**Sus scrofa Transportin 1 (TNPO1)**

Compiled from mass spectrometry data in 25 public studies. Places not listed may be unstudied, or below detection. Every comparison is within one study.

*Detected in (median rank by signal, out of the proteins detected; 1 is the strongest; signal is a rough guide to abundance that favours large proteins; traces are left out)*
• granulosa cells  no. 360 of 3700 (2 studies, 72 to 640)
• IPEC-J2 cells (Sus scrofa with Salmonella enterica)  no. 310 of 2100 (1 study)
• peripheral blood mononuclear cells  no. 460 of 2800 (1 study)
• heart  no. 470 of 2400 (1 study)
• IPEC-J2 cells  no. 440 of 2000 (1 study)
• anterior pituitary cells  no. 810 of 6400 (1 study)
• artery  no. 500 of 2100 (1 study)
• pancreatic ductal organoids  no. 1000 of 8300 (1 study)
• pituitary gland  no. 930 of 6400 (1 study)
• lung lower lobe  no. 680 of 3200 (1 study)
• lung upper lobe  no. 700 of 2900 (1 study)
• proximal colon  no. 860 of 3500 (1 study)
• pancreas  no. 1300 of 6500 (2 studies, 1100 to 1500)
• caudate nucleus  no. 1200 of 5100 (1 study)
• ileum  no. 960 of 3300 (1 study)
• endometrium  no. 1200 of 5100 (1 study)
• lung  no. 1200 of 4200 (2 studies, 1200 to 1300)
• distal colon  no. 1100 of 3200 (1 study)
• airway leukocytes  no. 980 of 2400 (1 study)
• liver  no. 1500 of 5600 (1 study)
• kidney  no. 1200 of 3300 (1 study)
• longissimus dorsi muscle  no. 1600 of 5100 (1 study)
• duodenum  no. 1400 of 3500 (1 study)
• stomach fundus  no. 1200 of 2400 (1 study)
• oocytes  no. 1000 of 1700 (1 study)
• stomach pylorus  no. 1400 of 3000 (1 study)
• cecum  no. 1600 of 3500 (1 study)
• cerebral cortex  no. 1800 of 4600 (1 study)
• lung  no. 1800 of 4600 (1 study)
• right ventricle  no. 1900 of 5000 (1 study)
• breast  no. 1300 of 2200 (1 study)
• left atrium  no. 2000 of 5200 (1 study)
• right atrium  no. 2000 of 5200 (1 study)
• skeletal muscle  no. 1600 of 3000 (1 study)
• left ventricle  no. 2100 of 5000 (1 study)
• heart left ventricle  no. 1900 of 3500 (1 study)
• jejunum  no. 2300 of 3500 (1 study)

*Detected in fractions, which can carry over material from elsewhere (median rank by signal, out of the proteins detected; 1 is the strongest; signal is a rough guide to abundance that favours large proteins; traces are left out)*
• artery, decellularized extracellular matrix  no. 310 of 2400 (1 study)